Arabidopsis thaliana At3g13230 (At3g13230)

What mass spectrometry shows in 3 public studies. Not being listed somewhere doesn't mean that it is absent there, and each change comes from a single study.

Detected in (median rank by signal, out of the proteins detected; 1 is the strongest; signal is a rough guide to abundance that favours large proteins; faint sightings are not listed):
embryo  rank 820 of 1900 (1 study)
whole plant  rank 5900 of 10000 (1 study)

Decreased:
Arabidopsis thaliana plants | carbon starvation vs control with carbon, in atg7 knockout | quantified only in atg7 control (n=4)
Arabidopsis thaliana plants | nitrogen starvation vs control with nitrogen, in atg7 knockout | quantified only in atg7 control (n=4)